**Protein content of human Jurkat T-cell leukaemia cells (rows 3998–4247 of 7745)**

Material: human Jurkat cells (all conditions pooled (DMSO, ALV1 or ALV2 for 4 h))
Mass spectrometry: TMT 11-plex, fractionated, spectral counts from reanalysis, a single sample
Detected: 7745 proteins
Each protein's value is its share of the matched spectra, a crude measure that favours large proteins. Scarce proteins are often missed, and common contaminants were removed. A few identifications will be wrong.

3998. TOR1AIP2 – Torsin-1A-interacting protein 2: 64 ppm
3999. PLEKHF2 – Pleckstrin homology domain-containing family F member 2: 64 ppm
4000. XRCC3 – DNA repair protein XRCC3: 64 ppm
4001. ALKBH3 – Alpha-ketoglutarate-dependent dioxygenase alkB homolog 3: 64 ppm
4002. BORCS5 – BLOC-1-related complex subunit 5: 64 ppm
4003. SKA1 – SKA complex subunit 1: 64 ppm
4004. NUDT16L1 – Tudor-interacting repair regulator protein: 64 ppm
4005. NSRP1 – Nuclear speckle splicing regulatory protein 1: 64 ppm
4006. SMG9 – Nonsense-mediated mRNA decay factor SMG9: 64 ppm
4007. MTPAP – Poly(A) RNA polymerase, mitochondrial: 64 ppm
4008. IMP3 – U3 small nucleolar ribonucleoprotein protein IMP3: 64 ppm
4009. CCDC12 – Coiled-coil domain-containing protein 12: 64 ppm
4010. NFYC – Nuclear transcription factor Y subunit gamma: 64 ppm
4011. ENDOD1 – Endonuclease domain-containing 1 protein: 64 ppm
4012. TCF7 – Transcription factor 7: 64 ppm
4013. ZNRD2 – Protein ZNRD2: 64 ppm
4014. COMT – Catechol O-methyltransferase: 64 ppm
4015. CCDC97 – Coiled-coil domain-containing protein 97: 64 ppm
4016. MVD – Diphosphomevalonate decarboxylase: 64 ppm
4017. DIABLO – Diablo IAP-binding mitochondrial protein: 64 ppm
4018. ARHGAP12 – Rho GTPase-activating protein 12: 64 ppm
4019. CDCA8 – Borealin: 64 ppm
4020. IFIT5 – Interferon-induced protein with tetratricopeptide repeats 5: 64 ppm
4021. TXNRD3 – Thioredoxin reductase 3: 64 ppm
4022. GRAMD4 – GRAM domain-containing protein 4: 64 ppm
4023. WDR37 – WD repeat-containing protein 37: 64 ppm
4024. DYM – Dymeclin: 64 ppm
4025. RBM45 – RNA-binding protein 45: 64 ppm
4026. MED27 – Mediator of RNA polymerase II transcription subunit 27: 64 ppm
4027. MEX3A – RNA-binding protein MEX3A: 64 ppm
4028. DEPDC1B – DEP domain-containing protein 1B: 64 ppm
4029. CISD1 – CDGSH iron-sulfur domain-containing protein 1: 64 ppm
4030. ZHX2 – Zinc fingers and homeoboxes protein 2: 64 ppm
4031. CAMSAP3 – Calmodulin-regulated spectrin-associated protein 3: 64 ppm
4032. TEX2 – Testis-expressed protein 2: 64 ppm
4033. SEC14L1 – SEC14-like protein 1: 64 ppm
4034. TATDN2 – 3'-5' RNA nuclease TATDN2: 64 ppm
4035. MPHOSPH9 – M-phase phosphoprotein 9: 64 ppm
4036. MOCS1 – Molybdenum cofactor biosynthesis protein 1: 64 ppm
4037. DNPH1 – 5-hydroxymethyl-dUMP N-hydrolase: 64 ppm
4038. PFN2 – Profilin-2: 64 ppm
4039. RER1 – Protein RER1: 64 ppm
4040. AP2S1 – AP-2 complex subunit sigma: 64 ppm
4041. BLTP3B – Bridge-like lipid transfer protein family member 3B: 64 ppm
4042. JADE2 – E3 ubiquitin-protein ligase Jade-2: 64 ppm
4043. NUMB – Protein numb homolog: 64 ppm
4044. KTI12 – Protein KTI12 homolog: 64 ppm
4045. MAPT – Microtubule-associated protein tau: 64 ppm
4046. GFM2 – Ribosome-releasing factor 2, mitochondrial: 64 ppm
4047. POLR1D – DNA-directed RNA polymerases I and III subunit RPAC2: 64 ppm
4048. DCTN6 – Dynactin subunit 6: 64 ppm
4049. SDF2L1 – Stromal cell-derived factor 2-like protein 1: 64 ppm
4050. TRBC1 – T cell receptor beta constant 1: 64 ppm
4051. TRA2A – Transformer-2 protein homolog alpha: 64 ppm
4052. ABL2 – Tyrosine-protein kinase ABL2: 64 ppm
4053. WDR19 – WD repeat-containing protein 19: 64 ppm
4054. LACTB – Serine beta-lactamase-like protein LACTB, mitochondrial: 64 ppm
4055. ADISSP – Adipose-secreted signaling protein: 64 ppm
4056. NOL9 – Polynucleotide 5'-hydroxyl-kinase NOL9: 64 ppm
4057. BCL2L13 – Bcl-2-like protein 13: 64 ppm
4058. CBS – Cystathionine beta-synthase: 64 ppm
4059. PDK1 – [Pyruvate dehydrogenase (acetyl-transferring)] kinase isozyme 1, mitochondrial: 64 ppm
4060. GIMAP1 – GTPase IMAP family member 1: 64 ppm
4061. CAAP1 – Caspase activity and apoptosis inhibitor 1: 64 ppm
4062. TOLLIP – Toll-interacting protein: 64 ppm
4063. SUMO1 – Small ubiquitin-related modifier 1: 64 ppm
4064. CD48 – CD48 antigen: 64 ppm
4065. CD1B – T-cell surface glycoprotein CD1b: 64 ppm
4066. SLC25A1 – Tricarboxylate transport protein, mitochondrial: 64 ppm
4067. HS2ST1 – Heparan sulfate 2-O-sulfotransferase 1: 64 ppm
4068. GLIPR2 – Golgi-associated plant pathogenesis-related protein 1: 64 ppm
4069. FOXP1 – Forkhead box protein P1: 64 ppm
4070. RCOR3 – REST corepressor 3: 64 ppm
4071. LRRC57 – Leucine-rich repeat-containing protein 57: 64 ppm
4072. SPG21 – Maspardin: 64 ppm
4073. DOHH – Deoxyhypusine hydroxylase: 64 ppm
4074. CLCN3 – H(+)/Cl(-) exchange transporter 3: 64 ppm
4075. KNSTRN – Small kinetochore-associated protein: 64 ppm
4076. R3HCC1L – Coiled-coil domain-containing protein R3HCC1L: 64 ppm
4077. SPATS2 – Spermatogenesis-associated serine-rich protein 2: 64 ppm
4078. SHKBP1 – SH3KBP1-binding protein 1: 64 ppm
4079. TRPC4AP – Short transient receptor potential channel 4-associated protein: 64 ppm
4080. ATP6V1D – V-type proton ATPase subunit D: 64 ppm
4081. PRKRIP1 – PRKR-interacting protein 1: 64 ppm
4082. AHCYL2 – Adenosylhomocysteinase 3: 64 ppm
4083. RANBP10 – Ran-binding protein 10: 64 ppm
4084. GPX1 – Glutathione peroxidase 1: 64 ppm
4085. HAUS2 – HAUS augmin-like complex subunit 2: 64 ppm
4086. SIRT5 – NAD-dependent protein deacylase sirtuin-5, mitochondrial: 64 ppm
4087. LRRC20 – Leucine-rich repeat-containing protein 20: 64 ppm
4088. FADS2 – Acyl-CoA 6-desaturase: 64 ppm
4089. ATP7A – Copper-transporting ATPase 1: 64 ppm
4090. SKAP1 – Src kinase-associated phosphoprotein 1: 64 ppm
4091. NOP53 – Ribosome biogenesis protein NOP53: 64 ppm
4092. SCFD2 – Sec1 family domain-containing protein 2: 64 ppm
4093. SLAIN1 – SLAIN motif-containing protein 1: 64 ppm
4094. CRK – Adapter molecule crk: 64 ppm
4095. MRPS35 – Small ribosomal subunit protein mS35: 64 ppm
4096. RMI1 – RecQ-mediated genome instability protein 1: 64 ppm
4097. TADA3 – Transcriptional adapter 3: 64 ppm
4098. MOB3A – MOB kinase activator 3A: 61 ppm
4099. KIF18B – Kinesin-like protein KIF18B: 61 ppm
4100. UNC119B – Protein unc-119 homolog B: 61 ppm
4101. DNAJB6 – DnaJ homolog subfamily B member 6: 61 ppm
4102. ASB6 – Ankyrin repeat and SOCS box protein 6: 61 ppm
4103. RABGGTB – Geranylgeranyl transferase type-2 subunit beta: 61 ppm
4104. ZWILCH – Protein zwilch homolog: 61 ppm
4105. HSDL1 – Inactive hydroxysteroid dehydrogenase-like protein 1: 61 ppm
4106. ISG20L2 – Interferon-stimulated 20 kDa exonuclease-like 2: 61 ppm
4107. IP6K1 – Inositol hexakisphosphate kinase 1: 61 ppm
4108. SNX8 – Sorting nexin-8: 61 ppm
4109. ARB2A – Cotranscriptional regulator ARB2A: 61 ppm
4110. POT1 – Protection of telomeres protein 1: 61 ppm
4111. BROX – BRO1 domain-containing protein BROX: 61 ppm
4112. EARS2 – Nondiscriminating glutamyl-tRNA synthetase EARS2, mitochondrial: 61 ppm
4113. FBXO28 – F-box only protein 28: 61 ppm
4114. CSTF2T – Cleavage stimulation factor subunit 2 tau variant: 61 ppm
4115. PHC1 – Polyhomeotic-like protein 1: 61 ppm
4116. HIF1AN – Hypoxia-inducible factor 1-alpha inhibitor: 61 ppm
4117. MRPL15 – Large ribosomal subunit protein uL15m: 61 ppm
4118. ITFG2 – KICSTOR complex protein ITFG2: 61 ppm
4119. BANP – Protein BANP: 61 ppm
4120. FBXL19 – F-box/LRR-repeat protein 19: 61 ppm
4121. ACBD5 – Acyl-CoA-binding domain-containing protein 5: 61 ppm
4122. HDAC7 – Histone deacetylase 7: 61 ppm
4123. MAP4K2 – Mitogen-activated protein kinase kinase kinase kinase 2: 61 ppm
4124. FYN – Tyrosine-protein kinase Fyn: 61 ppm
4125. SKP2 – S-phase kinase-associated protein 2: 61 ppm
4126. YRDC – Threonylcarbamoyl-AMP synthase: 61 ppm
4127. COQ8A – Atypical kinase COQ8A, mitochondrial: 61 ppm
4128. MLYCD – Malonyl-CoA decarboxylase, mitochondrial: 61 ppm
4129. COQ5 – 2-methoxy-6-polyprenyl-1,4-benzoquinol methylase, mitochondrial: 61 ppm
4130. BBS2 – BBSome complex member BBS2: 61 ppm
4131. ZYG11B – Protein zyg-11 homolog B: 61 ppm
4132. CLCC1 – Chloride channel CLIC-like protein 1: 61 ppm
4133. MVK – Mevalonate kinase: 61 ppm
4134. MIS12 – Protein MIS12 homolog: 61 ppm
4135. TSPAN7 – Tetraspanin-7: 61 ppm
4136. PURA – Transcriptional activator protein Pur-alpha: 61 ppm
4137. ZNF830 – Zinc finger protein 830: 61 ppm
4138. SIX6 – Homeobox protein SIX6: 61 ppm
4139. NRBP1 – Nuclear receptor-binding protein: 61 ppm
4140. LYSMD1 – LysM and putative peptidoglycan-binding domain-containing protein 1: 61 ppm
4141. GEN1 – Flap endonuclease GEN homolog 1: 61 ppm
4142. LMAN2L – VIP36-like protein: 61 ppm
4143. DNAJC19 – Mitochondrial import inner membrane translocase subunit TIM14: 61 ppm
4144. TAPT1 – Transmembrane anterior posterior transformation protein 1 homolog: 61 ppm
4145. KAT14 – Cysteine-rich protein 2-binding protein: 61 ppm
4146. CCNB1 – G2/mitotic-specific cyclin-B1: 61 ppm
4147. CNOT7 – CCR4-NOT transcription complex subunit 7: 61 ppm
4148. ZFP36L2 – mRNA decay activator protein ZFP36L2: 61 ppm
4149. TNFRSF8 – Tumor necrosis factor receptor superfamily member 8: 61 ppm
4150. PSMB10 – Proteasome subunit beta type-10: 61 ppm
4151. ZKSCAN1 – Zinc finger protein with KRAB and SCAN domains 1: 61 ppm
4152. STK24 – Serine/threonine-protein kinase 24: 61 ppm
4153. CTH – Cystathionine gamma-lyase: 61 ppm
4154. GCAT – 2-amino-3-ketobutyrate coenzyme A ligase, mitochondrial: 61 ppm
4155. NCKIPSD – NCK-interacting protein with SH3 domain: 61 ppm
4156. COMMD10 – COMM domain-containing protein 10: 61 ppm
4157. LRRC42 – Leucine-rich repeat-containing protein 42: 61 ppm
4158. ATRIP – ATR-interacting protein: 61 ppm
4159. TSEN54 – tRNA-splicing endonuclease subunit Sen54: 61 ppm
4160. ANO6 – Anoctamin-6: 61 ppm
4161. ALCAM – CD166 antigen: 61 ppm
4162. WBP4 – WW domain-binding protein 4: 61 ppm
4163. NEK4 – Serine/threonine-protein kinase Nek4: 61 ppm
4164. PPM1H – Protein phosphatase 1H: 61 ppm
4165. RBX1 – E3 ubiquitin-protein ligase RBX1: 61 ppm
4166. TMEM201 – Transmembrane protein 201: 61 ppm
4167. GOLPH3 – Golgi phosphoprotein 3: 61 ppm
4168. RIOK3 – Serine/threonine-protein kinase RIO3: 61 ppm
4169. TBC1D23 – TBC1 domain family member 23: 61 ppm
4170. MRPL4 – Large ribosomal subunit protein uL4m: 61 ppm
4171. TOM1 – Target of Myb1 membrane trafficking protein: 61 ppm
4172. EXOSC6 – Exosome complex component MTR3: 61 ppm
4173. TSEN2 – tRNA-splicing endonuclease subunit Sen2: 61 ppm
4174. HACL1 – 2-hydroxyacyl-CoA lyase 1: 61 ppm
4175. NADK2 – NAD kinase 2, mitochondrial: 61 ppm
4176. POMP – Proteasome maturation protein: 61 ppm
4177. RIDA – 2-iminobutanoate/2-iminopropanoate deaminase: 61 ppm
4178. SNX3 – Sorting nexin-3: 61 ppm
4179. KPNA3 – Importin subunit alpha-4: 61 ppm
4180. GID8 – Glucose-induced degradation protein 8 homolog: 61 ppm
4181. TMA16 – Translation machinery-associated protein 16: 61 ppm
4182. NRAS – GTPase NRas: 61 ppm
4183. MAD2L2 – Mitotic spindle assembly checkpoint protein MAD2B: 61 ppm
4184. BRMS1 – Breast cancer metastasis-suppressor 1: 61 ppm
4185. ZNF143 – Zinc finger protein 143: 61 ppm
4186. MDP1 – Magnesium-dependent phosphatase 1: 61 ppm
4187. SRSF4 – Serine/arginine-rich splicing factor 4: 61 ppm
4188. AMFR – E3 ubiquitin-protein ligase AMFR: 61 ppm
4189. PEAK1 – Inactive tyrosine-protein kinase PEAK1: 61 ppm
4190. USP37 – Ubiquitin carboxyl-terminal hydrolase 37: 61 ppm
4191. PTPRS – Receptor-type tyrosine-protein phosphatase S: 61 ppm
4192. OCIAD2 – OCIA domain-containing protein 2: 61 ppm
4193. ARL6IP5 – PRA1 family protein 3: 61 ppm
4194. TMX2 – Thioredoxin-related transmembrane protein 2: 61 ppm
4195. ZMIZ2 – Zinc finger MIZ domain-containing protein 2: 61 ppm
4196. MLLT6 – Protein AF-17: 61 ppm
4197. RINT1 – RAD50-interacting protein 1: 61 ppm
4198. GAR1 – H/ACA ribonucleoprotein complex subunit 1: 61 ppm
4199. POLR2E – DNA-directed RNA polymerases I, II, and III subunit RPABC1: 61 ppm
4200. COX6B1 – Cytochrome c oxidase subunit 6B1: 61 ppm
4201. CCDC43 – Coiled-coil domain-containing protein 43: 61 ppm
4202. SLC7A5 – Large neutral amino acids transporter small subunit 1: 61 ppm
4203. LSM12 – Protein LSM12: 61 ppm
4204. SEPSECS – O-phosphoseryl-tRNA(Sec) selenium transferase: 61 ppm
4205. AVEN – Cell death regulator Aven: 61 ppm
4206. FBXO21 – F-box only protein 21: 61 ppm
4207. COIL – Coilin: 61 ppm
4208. E2F4 – Transcription factor E2F4: 61 ppm
4209. FAM83D – Protein FAM83D: 61 ppm
4210. DHRS7 – Dehydrogenase/reductase SDR family member 7: 61 ppm
4211. ALG5 – Dolichyl-phosphate beta-glucosyltransferase: 61 ppm
4212. RDH14 – Retinol dehydrogenase 14: 61 ppm
4213. MBLAC2 – Acyl-coenzyme A thioesterase MBLAC2: 61 ppm
4214. TRAPPC13 – Trafficking protein particle complex subunit 13: 61 ppm
4215. ECSIT – Evolutionarily conserved signaling intermediate in Toll pathway, mitochondrial: 61 ppm
4216. APOL2 – Apolipoprotein L2: 61 ppm
4217. NEIL3 – Endonuclease 8-like 3: 61 ppm
4218. SLC2A1 – Solute carrier family 2, facilitated glucose transporter member 1: 61 ppm
4219. DOT1L – Histone-lysine N-methyltransferase, H3 lysine-79 specific: 61 ppm
4220. RALA – Ras-related protein Ral-A: 61 ppm
4221. NOB1 – RNA-binding protein NOB1: 61 ppm
4222. UFSP2 – Ufm1-specific protease 2: 61 ppm
4223. TIGAR – Fructose-2,6-bisphosphatase TIGAR: 61 ppm
4224. YTHDF1 – YTH domain-containing family protein 1: 61 ppm
4225. GTF2H4 – General transcription factor IIH subunit 4: 61 ppm
4226. SMAP2 – Stromal membrane-associated protein 2: 61 ppm
4227. CLASRP – CLK4-associating serine/arginine rich protein: 61 ppm
4228. TAF7 – Transcription initiation factor TFIID subunit 7: 61 ppm
4229. MRPL19 – Large ribosomal subunit protein bL19m: 61 ppm
4230. ABAT – 4-aminobutyrate aminotransferase, mitochondrial: 61 ppm
4231. IFIT1 – Antiviral innate immune response effector IFIT1: 61 ppm
4232. PRDM10 – PR domain zinc finger protein 10: 61 ppm
4233. CDK17 – Cyclin-dependent kinase 17: 61 ppm
4234. KLHL22 – Kelch-like protein 22: 61 ppm
4235. HELB – DNA helicase B: 61 ppm
4236. CCHCR1 – Coiled-coil alpha-helical rod protein 1: 61 ppm
4237. AZI2 – 5-azacytidine-induced protein 2: 61 ppm
4238. SURF6 – Surfeit locus protein 6: 61 ppm
4239. ERLIN1 – Erlin-1: 61 ppm
4240. CDK4 – Cyclin-dependent kinase 4: 61 ppm
4241. HMGN1 – Non-histone chromosomal protein HMG-14: 61 ppm
4242. TECPR2 – Tectonin beta-propeller repeat-containing protein 2: 61 ppm
4243. ATRN – Attractin: 61 ppm
4244. CTC1 – CST complex subunit CTC1: 61 ppm
4245. MYO1D – Unconventional myosin-Id: 61 ppm
4246. ABRAXAS1 – BRCA1-A complex subunit Abraxas 1: 61 ppm
4247. ZNF280D – Zinc finger protein 280D: 61 ppm